== Slc16a10, Monocarboxylate transporter 10, Mus musculus ==

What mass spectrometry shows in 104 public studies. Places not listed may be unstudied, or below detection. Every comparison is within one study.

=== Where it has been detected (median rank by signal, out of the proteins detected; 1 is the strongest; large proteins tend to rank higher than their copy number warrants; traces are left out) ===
- intestinal villus — rank 480 of 1000 (1 study)
- kidney tubules — rank 1200 of 6100 (2 studies)
- liver-recruited macrophages — rank 1500 of 4600 (1 study)
- splenic red pulp macrophages — rank 2100 of 6400 (1 study)
- reticulocytes — rank 1300 of 2000 (1 study)
- visceral adipose tissue — rank 2900 of 8700 (1 study)
- subcutaneous adipose tissue — rank 2900 of 8700 (1 study)
- IMG microglial cells — rank 3200 of 8100 (1 study)
- hepatocytes — rank 3000 of 7100 (2 studies, 1500 to 4400)
- kidney — rank 2900 of 6300 (12 studies, middle half 2600 to 3300)
- blood basophils — rank 2300 of 3700 (1 study)
- osteoclasts — rank 2200 of 3400 (1 study)
- liver — rank 2900 of 5700 (39 studies, middle half 2400 to 3400)
- peritoneal macrophages — rank 3400 of 6800 (1 study)
- calvaria — rank 2800 of 4600 (1 study)
- pancreatic islets — rank 3900 of 8400 (3 studies, 1900 to 5400)
- macrophages — rank 3400 of 5500 (2 studies, 3300 to 3400)
- BV-2 cells — rank 3800 of 7100 (2 studies, 3600 to 4100)
- RAW264.7 cells — rank 3400 of 5500 (2 studies, 3200 to 3700)
- NIH-3T3 cells — rank 3800 of 6800 (1 study)
- forearm bone — rank 3700 of 6400 (1 study)
- Hepa 1-6 cells — rank 4100 of 7800 (1 study)
- cultured microglia — rank 4000 of 7000 (1 study)
- brown adipose tissue — rank 4000 of 7000 (2 studies, 3800 to 4300)
- ileum — rank 3800 of 6100 (1 study)
- immortalized macrophages — rank 3400 of 4900 (1 study)
- jejunum — rank 4300 of 7600 (2 studies, 2100 to 6500)
- hematopoietic progenitor cells — rank 4100 of 6600 (1 study)
- femur — rank 4000 of 6200 (1 study)
- spleen — rank 4600 of 8300 (5 studies, 1200 to 5100)
- cardiomyocytes — rank 3900 of 5800 (2 studies, 3800 to 4000)
- bone marrow-derived macrophages — rank 4200 of 6400 (4 studies, 3600 to 5500)
- J774A.1 cells — rank 4000 of 5900 (1 study)
- adipose tissue — rank 4200 of 6500 (1 study)
- blood myeloid cells — rank 4100 of 6000 (1 study)
- pelvis — rank 4200 of 6100 (1 study)
- CD8+ T cells — rank 4800 of 7500 (2 studies, 4700 to 4900)
- thymus — rank 4900 of 8000 (1 study)
- lung — rank 5300 of 9100 (3 studies, 2000 to 6300)
- blood progenitor cells — rank 5100 of 8300 (1 study)
- intestine — rank 4900 of 7600 (3 studies, 1300 to 5100)

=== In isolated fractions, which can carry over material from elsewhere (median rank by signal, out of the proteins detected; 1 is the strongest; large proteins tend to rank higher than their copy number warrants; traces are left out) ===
- intestine, integral membranes — rank 420 of 1900 (1 study)
- heart, mitochondria — rank 530 of 2000 (1 study)
- spleen, integral membranes — rank 580 of 2200 (1 study)

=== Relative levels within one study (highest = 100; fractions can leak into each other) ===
- liver 100, kidney 64, brain 16
- BV-2 cells 100, cultured microglia 30, microglia 4
- kidney 100, liver 80, brain 18

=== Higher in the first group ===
- splenic CD23+ B cells from mice, purified and stimulated in vitro | TLR9 ligand added vs none, in wild-type B cells stimulated with anti-IgM and anti-CD40 | 1.4× (n=4)
- membrane fraction of bone marrow cells from INR leukemic mice co-cultured with bone marrow endothelial cells | Compound 27 Elovl1 inhibitor (7 days) vs vehicle | 1.8× (n=3)
- immortalized adult-derived mouse microglial (IMG) cells | LPS (24 h) vs untreated, in wild type cells | 1.6× (n=3)
- immortalized adult-derived mouse microglial (IMG) cells | LPS (24 h) vs untreated, in Kdm5b knockout cells | 1.8× (n=3)
- immortalized mouse macrophages with CRISPR MARCKS knockout | LPS (24 h) vs untreated, in MARCKS knockout cells | 1.5× (n=3)
- J774.2 mouse macrophage cells | Mycobacterium tuberculosis infection (MOI 5, 24 h) vs uninfected | 2.1× (n=3)
- extracellular vesicles from J774 mouse macrophage cultures | Coxiella burnetii infection vs uninfected | 1.7×
- kidney of C57BL/6J mice | 4 weeks vs 1 week of age | 4.4× (n=10)
- liver of male C57BL/6J mice | cold (5 °C) vs thermoneutral (30 °C), 3 weeks | 1.7× (n=8)
- liver of adult male CD2F1 mice | C26 tumour-bearing cachexia vs PBS control, both vehicle-treated | 1.5× (n=4)
- liver of mice | long-acting glucagon analogue vs vehicle, chow diet | 2.6× (n=4)
- phagosomes isolated from RAW264.7 mouse macrophages | IFN-γ activation vs resting | 2.9× (n=3)
- sorted male germ cells from mouse testis | zygotene vs leptotene spermatocytes | 1.9× (n=3)

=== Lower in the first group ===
- tibial bone marrow of adult male C57BL/6JCrl mice | adenine-induced chronic kidney disease vs control diet, both vehicle-treated | 1.5× (n=5)
- EpCAM+ colonic epithelial cells sorted from distal colon of C57BL/6 mice | C. rodentium-attached vs non-attached cells, wild-type infection at 6 dpi | 1.8× (n=3)
- EpCAM+ colonic epithelial cells sorted from distal colon of C57BL/6 mice | C. rodentium-attached vs non-attached cells, CRM12 infection at 6 dpi | 1.5× (n=3)
- medium conditioned for 24 h by gonadal white adipose tissue adipocytes from high-fat-diet-fed mice | medium from Atg7 knockout adipocytes vs medium from wild type adipocytes, both on high-fat diet | 1.7× (n=4)
- liver of C57BL/6N-background mice | Apc/Smad4 intestinal cancer cachexia vs wild-type littermates, females | 1.6× (n=2)
- liver of C57BL/6N-background mice | Apc/Smad4 intestinal cancer cachexia vs wild-type littermates, males | 1.5× (n=2)
- liver of male C57BL/6 mice | CCl4 vs olive oil control | 1.6× (n=3)
- livers of adult female mice after 24 h fasting | hepatocyte Tsc1 knockout with RagA GTP vs wild type | 1.3× (n=4)
- liver of mice | advanced NASH (fibrotic) vs normal | 1.9× (n=8)
- sorted male germ cells from mouse testis | early diplotene vs late pachytene spermatocytes | 1.7× (n=3)
- spleen of C57BL/6J mice | 4 weeks vs 1 week of age | 1.5× (n=10)
- in vitro polarised CD4+ T cells from spleen and lymph nodes of mice | HDAC1 knockout vs wild type, under classical Th2 polarisation | 1.7× (n=4)
- visceral white adipose tissue of adult male C57BL/6 mice | high-fat diet vs control diet | 2× (n=6)

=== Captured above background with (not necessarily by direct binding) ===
- streptavidin pull-downs from mouse cells expressing ectromelia virus C15 protein constructs | C15-TurboID proximity labeling vs 802-TurboID control | 2.5× (n=5)

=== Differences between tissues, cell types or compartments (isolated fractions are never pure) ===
- Mus musculus | kidney vs brain | 4× higher (n=2)
- Mus musculus | kidney vs brain | 5.3× higher (n=2)
- Mus musculus | liver vs brain | 6.3× higher (n=2)
- Mus musculus | liver vs brain | 4.3× higher (n=2)
- Mus musculus T-cell blasts | exosomes vs parental cell lysate | quantified only in CD4 exosomes (n=3)

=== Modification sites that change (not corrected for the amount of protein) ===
- S508 phosphorylation (Q3U9N9): liver of mice | long-acting glucagon analogue vs vehicle, chow diet | 3.5× higher (n=4)